## PDZ and LIM domain protein 4 (Pdlim4), Rattus norvegicus

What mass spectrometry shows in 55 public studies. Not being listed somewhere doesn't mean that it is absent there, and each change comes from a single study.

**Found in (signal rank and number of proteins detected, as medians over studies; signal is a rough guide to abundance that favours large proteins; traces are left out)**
- ependymal cells  #270 of 1100 (1 study)
- bone marrow mesenchymal stromal cells  #870 of 7300 (1 study)
- Sertoli cells  #840 of 4400 (1 study)
- C6 cells  #500 of 1300 (1 study)
- NR8383 cells  #990 of 3700 (2 studies, 610 to 1400)
- NR8383 macrophages  #610 of 1300 (1 study)
- spinal cord  #1400 of 5500 (4 studies, 1300 to 4300)
- heart  #1300 of 4200 (9 studies, middle half 1000 to 1700)
- right atrium  #1700 of 5700 (1 study)
- heart left ventricle  #1400 of 3600 (2 studies, 1000 to 1700)
- left atrium  #1800 of 5600 (1 study)
- spleen  #1200 of 2600 (1 study)
- cardiomyocytes  #1700 of 4700 (2 studies, 1600 to 1700)
- colon  #1000 of 1800 (1 study)
- cerebellum molecular layer  #2100 of 5100 (1 study)
- heart primordium  #2600 of 7200 (1 study)
- nucleus accumbens  #2400 of 5900 (2 studies, 1700 to 3000)
- submandibular gland  #2100 of 4700 (1 study)
- cerebellar white matter  #2200 of 4900 (1 study)
- right ventricle  #2400 of 5300 (1 study)
- glomerulus  #2700 of 6200 (1 study)
- lateral septum  #2100 of 3800 (1 study)
- medial prefrontal cortex  #2400 of 4500 (1 study)
- trigeminal ganglion  #2600 of 4800 (1 study)
- hippocampus  #2800 of 5600 (5 studies, 2100 to 4100)
- cortical neurons  #2600 of 4700 (1 study)
- frontal cortex  #3000 of 5800 (2 studies, 2900 to 3000)
- prostate  #2400 of 3900 (1 study)
- kidney  #3500 of 7300 (3 studies, 3000 to 3600)
- left ventricle  #3100 of 5400 (1 study)
- medial amygdala  #3100 of 4500 (1 study)
- neurointermediate lobe of pituitary  #4100 of 7400 (2 studies, 3800 to 4300)
- kidney tubules  #4100 of 5900 (1 study)
- INS-1E cells  #6900 of 10000 (1 study)

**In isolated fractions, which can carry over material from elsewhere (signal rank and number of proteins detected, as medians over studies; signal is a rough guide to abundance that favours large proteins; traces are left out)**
- L6 myoblasts, membranes  #1600 of 6200 (1 study)

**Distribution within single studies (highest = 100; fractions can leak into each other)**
- right atrium 100, left atrium 94, right ventricle 44, left ventricle 19
- tumor cell spheroids 100, microvascular fragment spheroids 47

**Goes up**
- hypoxia-ischemia with placebo vs sham surgery — right brain hemisphere of postnatal day 7 Wistar rat pups — 3.3x (n=12)
- NHE6 knockout vs wild type — hippocampus of young (1.5-month-old) male rats — 1.7x (n=7)
- NHE6 knockout vs wild type — hippocampus of 8.5-month-old male rats — 2.1x (n=7)
- 1 day of differentiation vs undifferentiated myoblasts — membrane-enriched fraction of rat L6 myoblast cell line differentiated into myotubes — 1.4x (n=3)
- 3 days of differentiation vs undifferentiated myoblasts — membrane-enriched fraction of rat L6 myoblast cell line differentiated into myotubes — 1.7x (n=3)
- 7-day myotubes vs undifferentiated myoblasts — membrane-enriched fraction of rat L6 myoblast cell line differentiated into myotubes — 1.6x (n=3)

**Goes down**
- angiotumoroid (tumor cells plus microvascular fragments) vs microvascular fragment spheroid — angiotumoroids of primary rat breast tumor cells co-cultured with adipose-derived microvascular fragments in low-attachment culture vs spheroids of rat adipose-derived microvascular fragments grown in low-attachment culture — quantified only in MVF spheroid (n=4)
- thapsigargin 200 nM (24 h) vs untreated — rat INS-1E insulinoma cells — 1.5x (n=2)

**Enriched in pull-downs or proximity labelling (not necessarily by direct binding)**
- Cypher-BioID2 pull-down vs BioID2 alone — streptavidin pull-downs of biotinylated proteins from neonatal rat ventricular cardiomyocytes expressing BioID2 — 86x (n=3)

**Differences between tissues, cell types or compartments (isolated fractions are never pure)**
- defect callus with scaffold vs contralateral bone, non-diabetic rats, 21 days — femoral bone tissue of rats — 1.5x higher (n=4)
- defect callus with scaffold vs contralateral bone, diabetic rats, 21 days — femoral bone tissue of rats — 1.7x higher (n=4)
- tubules vs glomeruli, after ex vivo perifusion — Rattus norvegicus — 4.9x lower (n=3)
- left atrium vs left ventricle — heart tissue of rats — 4x higher (n=3)
- right atrium vs right ventricle — heart tissue of rats — 2x higher (n=3)
- skeletal muscle vs heart — Rattus norvegicus — 4.3x lower (n=8, technical repeats)

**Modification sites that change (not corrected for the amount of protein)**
- S111 phosphorylation (P36202): hyperosmotic stress vs untreated — differentiated rat L6 myotubes — 1.5x lower (n=3)
- S118 phosphorylation (P36202): hyperosmotic stress vs untreated — differentiated rat L6 myotubes — 2.1x lower (n=3)
- S119 phosphorylation (P36202): DNP vs untreated — differentiated rat L6 myotubes — 1.6x higher (n=4)
- S121 phosphorylation (P36202): hyperosmotic stress vs untreated — differentiated rat L6 myotubes — 4x lower (n=3)
- S124 phosphorylation (P36202): DNP vs untreated — differentiated rat L6 myotubes — 1.8x higher (n=4)
- S130 phosphorylation (P36202): cyclosporine A (3 weeks) vs saline vehicle — kidney of Wistar rats — 1.4x higher (n=4)
- S130 phosphorylation (P36202): DNP vs untreated — differentiated rat L6 myotubes — 3.9x higher (n=4)
- S229 phosphorylation (P36202): aripiprazole vs untreated — differentiated rat L6 myotubes — 2.5x lower (n=4)